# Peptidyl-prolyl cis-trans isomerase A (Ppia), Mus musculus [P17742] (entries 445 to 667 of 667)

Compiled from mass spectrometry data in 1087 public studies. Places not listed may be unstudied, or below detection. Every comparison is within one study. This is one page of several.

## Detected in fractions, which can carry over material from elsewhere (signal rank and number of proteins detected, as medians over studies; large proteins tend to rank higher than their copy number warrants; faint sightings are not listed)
brain and spinal cord, myelin; no. 44 of 4400 (1 study)
primary hepatocytes, culture medium; no. 36 of 2900 (1 study)
8661 pancreatic cancer cells, culture medium; no. 35 of 2600 (1 study)
liver, post-nuclear supernatant; no. 43 of 3800 (1 study)
mast cell intracellular traps, secretome; no. 15 of 440 (1 study)
pancreas, soluble fraction; no. 46 of 4000 (1 study)
B16-F1 cells, extracellular vesicles; no. 28 of 1500 (1 study)
E0771 LM2 cells, plasma membrane; no. 44 of 3300 (1 study)
kidney, nuclear extract; no. 65 of 7200 (1 study)
primary myoblasts, cytoplasm; no. 48 of 3800 (1 study)
B16-F10 cells, extracellular vesicles; no. 30 of 1400 (2 studies, 24 to 35)
RAW264.7 cells, exosomes; no. 22 of 790 (1 study)
RAW264.7 cells, extracellular vesicles; no. 24 of 930 (1 study)
3T3-J2 fibroblasts, culture medium; no. 28 of 1100 (1 study)
brain, synaptoneurosomes; no. 57 of 4300 (1 study)
T-cell blasts, T-cell immunological synaptosomes; no. 51 of 3300 (1 study)
synaptosomes; no. 44 of 2300 (2 studies, 34 to 53)
lung, nuclear extract; no. 78 of 7400 (1 study)
hippocampus, P2 membrane fraction; no. 49 of 2900 (1 study)
4T1 cells, small extracellular vesicles; no. 52 of 3300 (2 studies, 39 to 66)
retina outer nuclear layer, outer nuclear layer; no. 52 of 3200 (1 study)
embryonic stem cells, nucleus; no. 60 of 4200 (3 studies, 8 to 71)
Melan-A cells, extracellular vesicles; no. 27 of 830 (1 study)
cerebral cortex, synaptosomes; no. 76 of 6400 (2 studies, 64 to 88)
cytotoxic T cells, extracellular vesicles; no. 31 of 1100 (2 studies, 25 to 37)
liver, nuclear extract; no. 79 of 6500 (1 study)
liver, membranes; no. 59 of 3500 (1 study)
MIN6 cells, extracellular vesicles; no. 33 of 1100 (1 study)
liver, cytoplasm; no. 85 of 6600 (1 study)
embryonic stem cells, chromatin; no. 63 of 3500 (5 studies, 24 to 710)
pancreas, extracellular matrix-enriched fraction; no. 38 of 1200 (1 study)
RAW264.7 cells, culture medium; no. 30 of 680 (1 study)
hippocampus, synaptosomes; no. 73 of 3900 (6 studies, 28 to 280)
embryonic fibroblasts, membranes; no. 77 of 3700 (1 study)
67NR cells, extracellular vesicles; no. 29 of 510 (1 study)
B16-F1R2 cells, extracellular vesicles; no. 51 of 1500 (1 study)
TKE2 cells, extracellular vesicles; no. 45 of 1200 (1 study)
dental epithelium, cytoplasm; no. 37 of 790 (1 study)
K7M2 cells, extracellular vesicles; no. 35 of 700 (1 study)
4T1 cells, extracellular vesicles; no. 44 of 1100 (1 study)
small intestine, extracellular vesicles; no. 40 of 900 (1 study)
sciatic nerve, myelin; no. 43 of 1000 (1 study)
T cells, extracellular vesicles; no. 34 of 620 (1 study)
brain, mitochondria; no. 70 of 2400 (3 studies, 67 to 150)
dermal fibroblasts, culture medium; no. 33 of 510 (3 studies, 24 to 52)
cerebral cortex, synaptoneurosomes; no. 110 of 5500 (2 studies, 93 to 120)
small intestinal epithelial cells, membranes; no. 120 of 6400 (1 study)
RAW264.7 cells, phagosomes; no. 78 of 2800 (1 study)
striatum, synaptosomes; no. 99 of 4300 (2 studies, 46 to 150)
bone marrow-derived dendritic cells, phagosomes; no. 72 of 2300 (1 study)
Matrigel, extracellular matrix; no. 33 of 460 (1 study)
retina photoreceptor segments, photoreceptor segments; no. 85 of 3000 (1 study)
striatum, extracellular vesicles; no. 44 of 790 (1 study)
reprogrammed hepatocytes, culture medium; no. 67 of 1700 (1 study)
brain, synaptic vesicles; no. 92 of 3100 (1 study)
lung, insoluble fraction; no. 74 of 2000 (1 study)
GT1-7 cells, mitochondria; no. 100 of 3400 (1 study)
C2C12 myotubes, culture medium; no. 63 of 1200 (1 study)
lung, soluble fraction; no. 80 of 1900 (1 study)
primary neurons, culture medium; no. 40 of 470 (1 study)
blood serum, VLDL; no. 58 of 960 (1 study)
brain, extracellular vesicles; no. 69 of 1300 (5 studies, 36 to 190)
brain, myelin; no. 49 of 640 (5 studies, 31 to 240)
striatum, synaptic membranes; no. 100 of 2700 (2 studies, 90 to 110)
tail tendon, soluble fraction; no. 99 of 2600 (1 study)
4T1 cells, big extracellular vesicles; no. 50 of 620 (1 study)
C2C12 cells, nucleus; no. 160 of 5800 (1 study)
spinal cord, insoluble fraction; no. 130 of 3800 (1 study)
keratinocytes, culture medium; no. 38 of 330 (1 study)
dermal microvascular endothelial cells, extracellular vesicles; no. 120 of 3300 (1 study)
intestinal organoids, mitochondria; no. 110 of 2700 (1 study)
lung, extracellular vesicles; no. 120 of 2600 (1 study)
mouse embryonic fibroblasts, extracellular vesicles; no. 46 of 380 (1 study)
RAW264.7 osteoclast-like cells, extracellular vesicles; no. 59 of 610 (1 study)
striatum, crude synaptosomes; no. 69 of 830 (1 study)
embryonic stem cells, acid-extracted histones; no. 64 of 720 (2 studies, 28 to 100)
HCA1 hepatocellular carcinoma cells, extracellular vesicles; no. 60 of 560 (1 study)
brain, synaptosomes; no. 110 of 1800 (1 study)
GT1-7 cells, light organelle pellet; no. 150 of 3500 (1 study)
brain, amyloid plaques; no. 65 of 610 (1 study)
cerebellum, synaptic membranes; no. 150 of 3000 (1 study)
skeletal muscle, cytosol; no. 100 of 1500 (1 study)
skeletal muscle, soluble fraction; no. 150 of 3100 (1 study)
blood plasma, extracellular vesicles; no. 71 of 670 (1 study)
pancreas, peptide fraction (molecular weight cut-off filtrate); no. 64 of 510 (1 study)
bronchoalveolar lavage fluid, extracellular vesicles; no. 43 of 220 (1 study)
Renca cells, extracellular vesicles; no. 84 of 840 (1 study)
liver, extracellular vesicles; no. 110 of 1400 (1 study)
lens, membranes; no. 54 of 330 (1 study)
brain, mitochondrial-derived vesicles; no. 55 of 330 (1 study)
striatum, synaptic mitochondria; no. 99 of 1000 (1 study)
pancreatic cancer cell lines, culture medium; no. 79 of 650 (1 study)
induced regulatory T cells, cell surface; no. 150 of 2400 (1 study)
spleen macrophages, culture medium; no. 53 of 280 (1 study)
hepatic stellate cells, membranes; no. 200 of 3900 (1 study)
MC3T3-E1 cells, matrix vesicles; no. 130 of 1600 (1 study)
hippocampus, senile plaques; no. 54 of 250 (1 study)
cerebral cortex, synaptic fraction; no. 140 of 1700 (1 study)
pancreatic stellate cells, culture medium; no. 59 of 260 (1 study)
pachytene/diplotene/diakinesis spermatocytes, chromatin; no. 170 of 2000 (1 study)
brain, membranes; no. 230 of 3700 (4 studies, 29 to 650)
pluripotent stem cells, chromatin; no. 290 of 5600 (1 study)
cortical neurons, membranes; no. 170 of 1900 (1 study)
striatum synaptosomes, synaptosomes; no. 200 of 2500 (1 study)
kidney, extracted fraction; no. 190 of 2300 (1 study)
cerebral cortex, synaptic membranes; no. 140 of 1100 (1 study)
blood serum, LDL; no. 84 of 400 (1 study)
SCLC cells, extracellular vesicles; no. 200 of 2300 (1 study)
B16-F10 cells, protein aggregates; no. 160 of 1400 (1 study)
T-cell blasts, exosomes; no. 240 of 3100 (1 study)
C2C12 cells, extracellular vesicles; no. 100 of 540 (1 study)
Neuro-2a cells, insoluble fraction; no. 130 of 800 (1 study)
brown adipocytes, mitochondria; no. 260 of 3200 (1 study)
testis, 80S ribosomes; no. 170 of 1400 (1 study)
4T1 cells, microvesicles; no. 100 of 460 (1 study)
pancreatic ductal adenocarcinoma cells, integrin adhesion complexes; no. 110 of 420 (1 study)
brain, nucleus; no. 300 of 3100 (1 study)
bone marrow-derived macrophages, phagosomes; no. 250 of 2100 (1 study)
hippocampus, plaque penumbra 1; no. 110 of 360 (1 study)
MC3T3-E1 osteoblasts, extracellular vesicles; no. 140 of 650 (1 study)
heart, mitochondria; no. 240 of 1700 (5 studies, 210 to 800)
retina, membranes; no. 380 of 4200 (1 study)
tail tendon, high salt/SDS extract; no. 200 of 1100 (1 study)
prefrontal cortex, synaptic membranes; no. 340 of 3100 (1 study)
liver, mitochondria; no. 280 of 2100 (6 studies, 110 to 460)
liver, extracellular matrix; no. 330 of 2800 (1 study)
embryonic stem cells, ribosome pellet; no. 170 of 730 (1 study)
hippocampus, FACS-sorted mossy fiber synaptosomes; no. 340 of 2400 (1 study)
blood serum, HDL; no. 170 of 610 (1 study)
gastrocnemius muscle, soluble fraction; no. 460 of 4300 (1 study)
skeletal muscle, myofibrillar fraction; no. 230 of 1100 (1 study)
heart, membranes; no. 460 of 3800 (2 studies, 410 to 510)
kidney, mitochondria; no. 310 of 1600 (1 study)
splenic dendritic cells, intracellular compartment; no. 310 of 1500 (1 study)
blood serum, depleted of abundant proteins; no. 330 of 1700 (2 studies, 220 to 450)
hippocampus, autophagic vesicles; no. 370 of 1800 (1 study)
primary hepatocytes, insoluble fraction; no. 410 of 2200 (1 study)
liver, nucleus; no. 460 of 2800 (1 study)
brown adipose tissue, mitochondria; no. 310 of 1200 (3 studies, 230 to 330)
embryonic fibroblasts, chromatin gradient fraction 4; no. 450 of 1900 (1 study)
spleen, integral membranes; no. 510 of 2200 (1 study)
forebrain, integral membranes; no. 490 of 1900 (1 study)
embryonic stem cells, mitotic chromosomes; no. 630 of 3100 (1 study)
J774 macrophages, light membranes; no. 640 of 3100 (1 study)
skeletal muscle, insoluble fraction; no. 490 of 1800 (1 study)
embryonic fibroblasts, chromatin gradient fraction 2; no. 550 of 1900 (1 study)
lung, integral membranes; no. 590 of 2200 (1 study)
hippocampus, synaptic membranes; no. 710 of 2900 (1 study)
brain, pericentric heterochromatin; no. 740 of 2800 (1 study)
heart left ventricle, soluble fraction; no. 1500 of 5500 (1 study)

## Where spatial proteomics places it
cytosol; E14TG2a cells, RAW264.7 cells

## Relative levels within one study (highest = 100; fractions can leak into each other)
thymus 100, spleen 89, lung 80, kidney 46
brain nucleus 100, liver nucleus 62, brain pericentric heterochromatin 18, liver pericentric heterochromatin 6
microglia 100, cultured microglia 92, BV-2 cells 44
gonadal adipose tissue 100, liver 95, brain 94, large intestine 90, down to spleen 41
paw skin 100, sciatic nerve 88, dorsal spinal cord 78, dorsal root ganglion 48
fractions of neural stem cells: cytosol 100, whole 56, nucleus 11
cone photoreceptors 100, rod photoreceptors 88, retina 50
fractions of 4T1 cells: motile vesicles 100, small extracellular vesicles 80, large extracellular vesicles 79, blebbisomes 78, down to 2800 g pellet 37

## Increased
rapamycin vs no rapamycin, both with anti-IgM + anti-CD40 + IL-4 — primary B cells from mouse lymph nodes, activated in culture — 1.6× (n=3)
Candida albicans infection vs naive, in wild-type mice — blood plasma of C57BL/6J wild-type mice — 6.3× (n=6)
yeast infection (72 h) vs naive, in wild-type mice — blood plasma of 8-week-old C57BL/6J wild-type mice — 6.3× (n=6)
cold (6 °C) for 24 h vs thermoneutrality (30 °C) — crude mitochondrial fraction from brown adipose tissue of adult mice — 1.6× (n=3)
cold (6 °C) for 3 days vs thermoneutrality (30 °C) — crude mitochondrial fraction from brown adipose tissue of adult mice — 2× (n=3)
cold (6 °C) for 7 days vs thermoneutrality (30 °C) — crude mitochondrial fraction from brown adipose tissue of adult mice — 1.8× (n=3)
18 months vs 3 months of age, A30P transgenic — cerebrospinal fluid of mice — 2.7× (n=6)
day 3 vs day 0 of reprogramming, wild-type — mouse embryonic fibroblasts and early iPSC colonies during reprogramming with Yamanaka factors — 2.3× (n=3)
Ssbp1 knockout vs control — ultrapure mitochondria isolated from hearts of 17-week-old mice — 2.9× (n=5)
heterozygous Chchd10 mutant knock-in vs wild type — heart tissue of mice — 1.5× (n=4)
Polrmt knockout vs control — Percoll-purified mitochondria from hearts of mice — 2.5× (n=9)
Tfam knockout vs control — Percoll-purified mitochondria from hearts of mice — quantified only in Tfam KO (n=2)
Mterf4 knockout vs control — Percoll-purified mitochondria from hearts of mice — 3.9× (n=4)
Lrpprc knockout vs control — Percoll-purified mitochondria from hearts of mice — 2.2× (n=3); this study has 2 more such comparisons
Apc/Smad4 intestinal cancer cachexia vs wild-type littermates, females — liver of C57BL/6N-background mice — 1.3× (n=2)
hepatocyte Tsc1 knockout with RagA GTP vs wild type — livers of adult female mice after 24 h fasting — 1.3× (n=4)
hepatocyte-specific Atg7 knockout vs control — cytoplasmic fraction of livers from 3-month-old C57BL/6 mice — 1.6×
IL-4 vs untreated — cultured primary mouse mast cells — 1.7× (n=4)
IgE and IL-4 vs untreated — cultured primary mouse mast cells — 1.8× (n=4)
IgE and IL-33 vs untreated — cultured primary mouse mast cells — 1.9× (n=4)
IL-4 and IL-33 vs untreated — cultured primary mouse mast cells — 2.7× (n=4)
IgE, IL-4 and IL-33 vs untreated — cultured primary mouse mast cells — 2.5× (n=4)
Pkp2 conditional knockout vs control — right ventricle of mice — 1.8× (n=5)
old vs young — back skin of mice — 1.7× (n=4)
proximal tubule megalin deletion vs Cre-negative control, before cardiac arrest and CPR — 24 h urine collections from adult LRP2(fl/fl);apoE-Cre mice — 3.3× (n=2)

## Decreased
angiotensin II infusion vs saline — aorta segments of adult male Apoe-/- mice — 1.5× (n=48)
angiotensin II infusion vs saline — aorta segments of adult male Ldlr-/- mice — 1.8× (n=48)
LPS + IL-4 stimulation vs naive — primary B cells from mouse lymph nodes, activated in culture — 1.7× (n=3)
LPS (48 h) vs unchallenged, mannose receptor knockout mice — bronchoalveolar lavage fluid of mice — 1.8×
CD3/CD28 activation for 48 h vs non-stimulated, empty vector — primary CD4+ T cells from mice transduced with an empty vector — 1.6× (n=4)
DSS colitis day 80 vs healthy — decellularized extracellular matrix of colon from mice — 2.1× (n=5)
wild-type C. rodentium-attached cells (6 dpi) vs uninfected — EpCAM+ colonic epithelial cells sorted from distal colon of C57BL/6 mice — 1.8× (n=3)
CRM12 C. rodentium-attached cells (6 dpi) vs uninfected — EpCAM+ colonic epithelial cells sorted from distal colon of C57BL/6 mice — 1.9× (n=3)
C. rodentium-attached vs non-attached cells, CRM12 infection at 6 dpi — EpCAM+ colonic epithelial cells sorted from distal colon of C57BL/6 mice — 1.4× (n=3)
CYLD-deficient vs wild-type, day 3 of reprogramming — mouse embryonic fibroblasts and early iPSC colonies during reprogramming with Yamanaka factors — 2.9× (n=3)
CYLD-deficient vs wild-type, day 4 of reprogramming — mouse embryonic fibroblasts and early iPSC colonies during reprogramming with Yamanaka factors — 2.8× (n=3)
RAPIDASH eluate vs sucrose cushion pellet — ribosome-associated proteins enriched by RAPIDASH from mouse E14 embryonic stem cells vs ribosome-containing sucrose cushion pellet from mouse E14 embryonic stem cells — 4.6× (n=3)
Ba-EVs (periodontitis model) vs control EVs — extracellular vesicles from mouse macrophage cultures — 1.4× (n=3)
osmotic stress (sucrose 450 mosm/L, 24 h) vs control medium, both mock transfected — mouse embryonic fibroblast (MEF) cells — 1.7× (n=5)
osmotic stress (sucrose 450 mosm/L, 24 h) vs control medium, both Bpgm knockdown — mouse embryonic fibroblast (MEF) cells — 1.7× (n=5)
cycloheximide vs control — mouse NIH/3T3 fibroblasts — 1.7× (n=4)

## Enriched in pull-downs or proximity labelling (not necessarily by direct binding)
GFP-Eps8 pull-down vs GFP alone, both treated with 50 µM CK-666 for 1 h — anti-GFP pull-downs from mouse CAD cells — quantified only in Eps8 CK-666 (n=5)
TBK1 pull-down vs GFP alone — affinity pull-downs from cultured mouse cells — 2.2× (n=8)
alpha-adducin pull-down vs control IgG — co-immunoprecipitates from cultured mouse hippocampal neurons (DIV 20) — quantified only in adducin bait (n=2)
wild-type Morc3-3xFLAG rescue pull-down vs untagged control pull-down — anti-FLAG pull-downs from crosslinked chromatin of mouse embryonic stem cells — 6.1× (n=3)
HDAC6 pull-down in wild-type vs HDAC6 knockout cells, both treated with cytochalasin D — anti-HDAC6 pull-downs from mouse fibroblast cells — 3.1× (n=3)
EGFP-Fis1 pull-down vs EGFP-OMP25 pull-down — anti-GFP pull-downs from mouse fibroblasts expressing EGFP-tagged bait — 3.1× (n=3)
APEX2-CCNF biotinylation with biotin-phenol vs without biotin-phenol — streptavidin pull-downs from mouse N2a cells stably expressing myc-APEX2-CCNF — 13× (n=3)

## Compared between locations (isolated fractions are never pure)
brain capillary fraction vs whole brain lysate — Mus musculus — 6.2× lower (n=4)
cerebellum vs hippocampus, males — Mus musculus synaptic membranes — 3× higher (n=4)
kidney vs liver — Mus musculus ribosomes — 1.6× higher (n=4)
kidney vs brain — Mus musculus — 1.4× lower (n=2)
liver vs brain — Mus musculus — 1.3× lower (n=2)
lung vs kidney — Mus musculus — 1.5× higher (n=3)
lung vs liver — Mus musculus membranes — 3.2× lower (n=3)
lung vs liver, ZT7 — Mus musculus nuclear extract — 2.4× higher (n=3)
nucleus vs whole cell input — mouse neural stem cells — 5× lower (n=4)
nucleus vs cytosol — mouse neural stem cells — 8.8× lower (n=4)
epithelial cell-enriched fraction vs whole jejunum tissue — Mus musculus — 2× lower (n=9)
exosomes vs parental cell lysate — Mus musculus T-cell blasts — 4.1× lower (n=3)
TIS vs parental cell lysate — Mus musculus T-cell blasts — 2.5× lower (n=3)

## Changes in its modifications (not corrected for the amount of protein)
K133 lactylation (P17742): controlled cortical impact vs sham — cortex of mice — 1.8× lower (n=5)
S51 phosphorylation (P17742): JAK2 V617F vs wild-type JAK2, both untreated — mouse Ba/F3 pro-B cells expressing JAK2 — 2.3× lower (n=4)
S52 phosphorylation (P17742): JAK2 V617F vs wild-type JAK2, both untreated — mouse Ba/F3 pro-B cells expressing JAK2 — 2.5× lower (n=4)